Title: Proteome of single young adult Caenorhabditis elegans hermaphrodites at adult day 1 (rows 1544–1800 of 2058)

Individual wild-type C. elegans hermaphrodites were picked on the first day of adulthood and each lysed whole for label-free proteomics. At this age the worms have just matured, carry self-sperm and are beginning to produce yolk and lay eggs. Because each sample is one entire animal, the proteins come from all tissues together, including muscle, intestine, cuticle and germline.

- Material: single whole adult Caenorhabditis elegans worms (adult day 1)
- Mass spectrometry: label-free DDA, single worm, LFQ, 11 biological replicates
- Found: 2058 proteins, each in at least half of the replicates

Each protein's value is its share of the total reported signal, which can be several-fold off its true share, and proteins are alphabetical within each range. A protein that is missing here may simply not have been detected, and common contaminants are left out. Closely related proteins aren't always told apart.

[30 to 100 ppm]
Gene name	Accession	Name
4D656	G5EBI0	Endoplasmic reticulum transmembrane protein
acin-1	P91156	ACINus (Mammalian Apoptotic Chromatin condensation Inducer in the Nucleus) homolog
acl-14	O01882	PlsC domain-containing protein
acox-1.2	O62137	Acyl-coenzyme A oxidase acox-1.2
acs-11	Q20264	Fatty Acid CoA Synthetase family
adh-1	Q17334	Alcohol dehydrogenase 1
agl-1	O62334	Glycogen debrancher
ajm-1	A0A1C3NSL9	Apical junction molecule ajm-1
aly-1	Q17561	FoP_duplication domain-containing protein
aman-1	Q20829	Alpha-mannosidase
anp-1	Q1HB04	Aminopeptidase
apa-2	Q22601	AP-2 complex subunit alpha
arl-8	G5EDC6	ADP-ribosylation factor-like protein 8B
arx-4	Q8WTM6	Probable actin-related protein 2/3 complex subunit 2
asns-2	Q21463	Asparagine synthetase [glutamine-hydrolyzing]
ath-1	Q21224	Abhydrolase_2 domain-containing protein
B0024.11	Q17426	Putative pseudouridine synthase B0024.11
B0513.4	O45227	Transposase
C01B10.8	Q17539	Methyltranfer_dom domain-containing protein
C04F12.1	Q9XVF1	Piwi domain-containing protein
C05D9.3	Q9GYK2	Uncharacterized integrin beta-like protein C05D9.3
C08B11.9	Q09227	Uncharacterized protein C08B11.9
C18E9.2	Q18093	Translocation protein SEC62
C27B7.5	Q18244	CCHC-type domain-containing protein
C32E8.9	P91130	Ethylmalonyl-CoA decarboxylase
C35A5.8	Q18476	Exportin-7
C35D10.6	Q18483	Aldo_ket_red domain-containing protein
C47B2.2	Q9U3L5	Phosphoribosyltransferase domain-containing protein
C48B6.2	O01513	U3 small nucleolar ribonucleoprotein protein imp3
C48E7.1	O02082	Uncharacterized protein
C50F2.4	P91177	DUF281 domain-containing protein
C53H9.2	O01826	CP-type G domain-containing protein
cah-3	Q27504	Putative carbonic anhydrase 3
cat-4	Q19980	GTP cyclohydrolase 1
cbd-1	O45599	Chitin-binding domain protein cbd-1
cchl-1	P53703	Probable holocytochrome-c-type synthase
cdap-2	Q6A573	CD2AP homolog
CELE_D1022.4	Q18926	DLH domain-containing protein
CELE_D1086.6	O17729	DUF19 domain-containing protein
CELE_D2092.4	P91194	Thioredoxin domain-containing protein
CELE_E01A2.1	Q966L2	GCS light chain
CELE_F07A11.5	Q19133	Ribokinase
CELE_F08F8.7	Q95ZW2	Ribulose-phosphate 3-epimerase
CELE_F10E7.6	Q19303	Uncharacterized protein
CELE_F13H8.2	Q19433	WD_REPEATS_REGION domain-containing protein
CELE_F17E9.4	O61522	TransThyretin-Related family domain
CELE_F21C10.9	Q19661	N-acetyltransferase domain-containing protein
CELE_F28H7.3	Q19891	Lipase_3 domain-containing protein
CELE_F32A5.8	Q95QH4	DeHydrogenases, Short chain
CELE_F32D8.12	Q8I4K2	FAD-binding PCMH-type domain-containing protein
CELE_F38A5.2	Q95Q55	TraB domain-containing protein
CELE_F39H2.3	G5EE11	GCV_T domain-containing protein
CELE_F46C5.9	G5EFD7	WD_REPEATS_REGION domain-containing protein
CELE_F53F1.3	P91998	Aldo_ket_red domain-containing protein
CELE_F55F8.2	P91340	RNA helicase
CELE_H06I04.3	Q5CCJ3	rRNA methyltransferase
CELE_K07C5.2	Q21274	Aldo_ket_red domain-containing protein
CELE_M106.3	Q0G839	15-oxoprostaglandin 13-reductase
CELE_M57.2	Q9TYY0	Geranylgeranyl transferase type-2 subunit alpha
CELE_T10F2.2	Q10050	Mitochondrial ornithine transporter 1
CELE_T12G3.4	Q22437	Adipocyte plasma membrane-associated protein
CELE_T16G1.9	Q9U367	ANK_REP_REGION domain-containing protein
CELE_T21B6.3	Q22631	Apple domain-containing protein
CELE_T22B7.7	Q23044	HotDog ACOT-type domain-containing protein
CELE_T24H7.2	Q22758	Hypoxia up-regulated protein 1
CELE_T25G3.3	Q22792	60S ribosomal export protein NMD3
CELE_W01A11.1	Q23068	Epoxide hydrolase
CELE_W01F3.2	O62390	Uncharacterized protein
CELE_W04G3.5	Q23166	Pribosyltran_N domain-containing protein
CELE_W08F4.3	O02109	Sigma 1-type opioid receptor
CELE_Y16B4A.2	K8ESM2	Carboxypeptidase
CELE_Y23H5B.5	Q9N477	U3 small nucleolar RNA-associated protein 15 homolog
CELE_Y32F6A.5	G5EDP0	Retinoid-inducible serine carboxypeptidase
CELE_Y38E10A.22	H2KMK6	Armadillo-type protein
CELE_Y48G10A.3	Q9U283	Protein NDRG3
CELE_Y50D4B.4	A0A0K3ASH9	PAW domain-containing protein
CELE_Y53C12B.1	O18215	WD_REPEATS_REGION domain-containing protein
CELE_Y53G8AR.9	Q9N3F7	C3H1-type domain-containing protein
CELE_Y54E10A.6	Q9N3F2	B3_4 domain-containing protein
CELE_Y56A3A.19	Q9U241	Acyl carrier protein
CELE_Y57A10A.27	Q9U210	Armadillo repeat-containing protein 4
CELE_Y62H9A.4	Q9XWT4	DUF4362 domain-containing protein
CELE_Y62H9A.5	Q9XWS6	Conserved secreted protein
CELE_ZK228.3	O46009	Acetyltransf_18 domain-containing protein
CELE_ZK792.5	Q23591	Nucleolar protein 9
CELE_ZK899.2	Q23660	Acyltransferase 3 domain-containing protein
cest-25	Q9BL43	COesterase domain-containing protein
cest-33	Q07085	Esterase cest-33
chp-1	G5EEI8	Cysteine and histidine-rich domain-containing protein 1
cka-1	B3GWD5	Choline Kinase A
cnp-2	Q9U2D6	Calcineurin-interacting protein 2
coq-3	O18235	Ubiquinone biosynthesis O-methyltransferase, mitochondrial
csn-2	O01422	COP9 signalosome complex subunit 2
ctg-1	O17907	Protein ctg-1
cul-1	Q17389	Cullin-1
cup-2	Q93561	Derlin-1
cyp-25a3	Q1HB05	CYtochrome P450 family
cytb-5.1	Q93315	Cytochrome b5 heme-binding domain-containing protein
D2023.4	O17731	Thialysine N-epsilon-acetyltransferase
dap-3	G5EFC8	Mammalian cell Death Associated Protein related
ddx-15	Q20875	Pre-mRNA-splicing factor ATP-dependent RNA helicase ddx-15
ddx-27	Q95XM9	RNA helicase
deps-1	Q9N303	P-granule-associated protein deps-1
dhrs-4	G5EGA6	Dehydrogenase/reductase SDR family member 4
dhs-11	A0A163UT65	DeHydrogenases, Short chain
dhs-13	O16619	DeHydrogenases, Short chain
dhs-22	Q9XVS9	DeHydrogenases, Short chain
dhs-9	Q9N538	DeHydrogenases, Short chain
dis-3	Q17632	Probable exosome complex exonuclease RRP44
dnc-1	L8E938	Dynactin subunit 1
dpy-23	P35603	AP-2 complex subunit mu
drr-2	O45781	RRM domain-containing protein
dyci-1	A0A486WV95	WD_REPEATS_REGION domain-containing protein
dyrb-1	Q22752	Dynein light chain roadblock
ebp-1	Q9GRZ1	Microtubule End Binding Protein
exc-4	Q8WQA4	Chloride intracellular channel exc-4
exos-4.2	Q9N4P9	RNase_PH domain-containing protein
F23B12.7	Q19753	Uncharacterized protein F23B12.7
F36G3.2	Q09318	Uncharacterized protein F36G3.2
F42A8.1	Q09321	Uncharacterized protein F42A8.1
F52B11.2	Q9XUE6	Probable phosphomannomutase
faah-4	Q9U217	Monoglyceride lipase faah-4
fip-5	Q20276	Fungus-Induced Protein
fubl-1	Q2XMZ9	K Homology domain-containing protein
fzo-1	Q23424	Transmembrane GTPase fzo-1
gcsh-1	O62122	Glycine cleavage system H protein
ger-1	G5EER4	GDP-L-fucose synthase
glrx-22	Q3Y400	Glutaredoxin domain-containing protein
gly-5	Q95ZJ1	Polypeptide N-acetylgalactosaminyltransferase 5
gop-2	P46577	GPN-loop GTPase 1
grd-5	O16462	Ground-like domain-containing protein
gst-13	Q22814	Glutathione S-Transferase
gst-20	G5EC71	Glutathione S-Transferase
gut-2	P92022	U6 snRNA-associated Sm-like protein LSm2
hcf-1	G5EC23	Host cell factor homolog hcf-1
hmg-12	G5EDQ2	High mobility group protein hmg-12
hmt-1	G5EFD4	Heavy metal tolerance factor 1
hoe-1	O44476	Zinc phosphodiesterase ELAC protein 2 homolog
hpo-31	Q93795	CCA tRNA nucleotidyltransferase 1, mitochondrial
hrde-1	Q09249	Argonaute protein hrde-1
hsp-17	Q20660	SHSP domain-containing protein
htp-1	Q20305	HORMA domain-containing protein
hxk-2	Q9XU15	Phosphotransferase
ifd-2	Q19782	Intermediate filament protein ifd-2
imb-1	Q9BIB8	Importin N-terminal domain-containing protein
immt-2	Q9XXN2	MICOS complex subunit MIC60-2
inx-13	O44887	Innexin
istr-1	G5ECX8	IST1 homolog
itx-1	H1ZUX6	InTestinal NeureXin-like
ivns-1	Q21854	BTB domain-containing protein
kgb-1	O44408	GLH-binding kinase 1
lcmt-1	P46554	Leucine carboxyl methyltransferase 1
lis-1	Q9NDC9	Lissencephaly-1 homolog
lmd-3	A0A486WTT8	LysM domain-containing protein
lron-7	H2L0D5	LRRCT domain-containing protein
lsm-7	Q23543	Sm domain-containing protein
ltah-1.1	G5EFT4	Aminopeptidase ltah-1.1
map-1	Q965Y1	Methionine aminopeptidase
mca-2	Q9TYP9	Calcium-transporting ATPase
mcm-4	Q95XQ8	DNA replication licensing factor mcm-4
mek-2	Q10664	Dual specificity mitogen-activated protein kinase kinase mek-2
mif-2	Q18785	MIF-like protein mif-2
mlc-7	Q69Z12	Myosin Light Chain
mppa-1	Q95XN2	Mitochondrial-processing peptidase subunit alpha
mrpl-15	Q9BPN6	39S ribosomal protein L15, mitochondrial
mrpl-37	O18199	Mitochondrial Ribosomal Protein, Large
mrpl-45	Q95Y71	Large ribosomal subunit protein mL45
mrpl-49	Q21939	Large ribosomal subunit protein mL49
mrps-16	Q10129	Small ribosomal subunit protein bS16m
mrps-31	Q09261	Small ribosomal subunit protein mS31
mrps-7	Q95Q11	Small ribosomal subunit protein uS7m
mup-4	Q21281	Transmembrane matrix receptor MUP-4
ncbp-1	O01763	Nuclear cap-binding protein subunit 1
ndub-2	Q20412	Probable NADH dehydrogenase [ubiquinone] 1 beta subcomplex subunit 2, mitochondrial
ndus-8	Q22619	Probable NADH dehydrogenase [ubiquinone] iron-sulfur protein 8, mitochondrial
ndx-4	Q9U2M7	Bis(5'-nucleosyl)-tetraphosphatase [asymmetrical]
ned-8	Q93725	Ubiquitin-like protein NEDD8
nlp-26	Q9XWN4	Neuropeptide-Like Protein
npl-4.1	H2KYU6	Nuclear protein localization protein 4 homolog 1
npp-13	Q9BKT9	Nuclear pore protein
npp-22	Q8I4N3	Nucleoporin ndc-1
npp-7	P91457	Nuclear Pore complex Protein
ntl-3	G5EFX8	NOT2_3_5 domain-containing protein
nucb-1	Q20384	NUCleoBindin homolog
nxf-1	Q9XVS7	Nuclear RNA export factor 1
nxt-1	Q9U757	NTF2-related export protein
odr-4	Q8I7F8	Odorant response abnormal protein 4
osm-11	O45346	Notch ligand osm-11
pat-2	P34446	Integrin alpha pat-2
pcp-1	P34610	Putative serine protease pcp-1
phat-4	O16424	PHAryngeal gland Toxin-related
ppw-2	Q9N585	Piwi-like protein
prp-21	G5ECL3	Pre-RNA processing 21
pud-2.1	G5EBF3	Protein Up-regulated in Daf-2(Gf)
pycr-4	Q20848	Putative pyrroline-5-carboxylate reductase 4
raga-1	Q22743	RAs-related GTP-binding protein A
ran-5	Q21961	RanBD1 domain-containing protein
rbm-34	Q95QL3	RNA Binding Motif protein homolog
rfc-3	Q18547	RFC (DNA replication factor) family
rhi-1	Q20496	Probable rho GDP-dissociation inhibitor
rhr-1	Q22947	Ammonium_transp domain-containing protein
rnp-3	Q21323	RNP (RRM RNA binding domain) containing
rnr-2	P42170	Ribonucleoside-diphosphate reductase small chain
rnst-2	O61887	Ribonuclease T2 protein rnst-2
rpb-8	Q19826	Probable DNA-directed RNA polymerases I, II, and III subunit RPABC3
rskn-2	Q18846	Putative ribosomal protein S6 kinase alpha-2
rsks-1	Q9NAH6	Ribosomal protein S6 kinase beta
rsu-1	Q09497	Ras SUppressor homolog
sart-3	Q17430	Spliceosome associated factor 3, U4/U6 recycling protein
sax-7	Q4PIU9	Fibronectin type-III domain-containing protein
sbds-1	Q23202	Ribosome maturation protein SBDS
serr-1	Q93968	L-serine ammonia-lyase
sfa-1	G5EF97	Branchpoint-bridging protein
sfxn-1.5	Q22161	Sidoreflexin
snap-29	P83351	Soluble NSF attachment protein 29
snr-7	Q9N4G9	Probable small nuclear ribonucleoprotein G
snx-3	Q9XW41	PX domain-containing protein
spd-5	P91349	Spindle-defective protein 5
spds-1	G5EFG3	PABS domain-containing protein
spp-10	Q4JFH6	SaPosin-like Protein family
spt-16	Q9N5R9	FACT complex subunit spt-16
sptl-3	Q9XVI6	Serine palmitoyltransferase 3
srp-7	G5EBT3	SERPIN domain-containing protein
srrt-1	Q966L5	Serrate RNA effector molecule homolog
ssp-35	Q20815	MSP domain-containing protein
sto-1	Q19200	Stomatin-1
sur-6	G5EDR3	Serine/threonine-protein phosphatase 2A regulatory subunit sur-6
swsn-1	G5EF87	SANT domain-containing protein
syf-1	P91175	SYF pre-mRNA splicing factor homolog
szy-2	Q9N537	Suppressor of ZYg-1
T26G10.1	P34580	Putative ATP-dependent RNA helicase T26G10.1
taco-1	Q965T4	Translational Activator of Cytochrome c Oxidase
tcer-1	Q95PX8	WW domain-containing protein
teg-4	O44985	CPSF_A domain-containing protein
tomm-70	Q02335	Mitochondrial import receptor subunit tomm-70
trx-4	Q9TXY8	Thioredoxin
tsp-8	Q19983	Tetraspanin
ttc-36	Q20683	Tetratricopeptide repeat protein 36
ttr-31	Q93805	TransThyretin-Related family domain
ttr-36	Q45EK1	TransThyretin-Related family domain
ubc-9	Q95017	SUMO-conjugating enzyme UBC9
ubxn-6	Q8WTJ4	UBX domain-containing protein 6
ufd-1	Q19584	Ubiquitin fusion degradation protein 1 homolog
ufd-2	Q09349	Ubiquitin conjugation factor E4 ufd-2
ufd-3	G5EES6	Ubiquitin fusion degradation protein 3 homolog
ufl-1	Q17750	E3 UFM1-protein ligase 1 homolog
ule-1	O01780	Uterine Lumin Expressed/locailized
unc-95	Q9NEZ5	LIM domain-containing protein unc-95
vps-25	Q9U354	ESCRT-II complex subunit VPS25
vps-29	Q9XVX5	Vacuolar protein sorting-associated protein 29
vps-35	Q21053	Vacuolar protein sorting-associated protein 35
Y45G12B.3	Q9N4Z0	L-2-hydroxyglutarate dehydrogenase, mitochondrial
Y51H4A.7	Q9NAE2	Probable urocanate hydratase
Y53F4B.39	Q95Q18	Beta-lactamase-like protein 2 homolog
znf-622	Q18037	C2H2-type domain-containing protein
zwl-1	Q95XP9	Protein zwilch homolog
zyx-1	Q9U3F4	Zyxin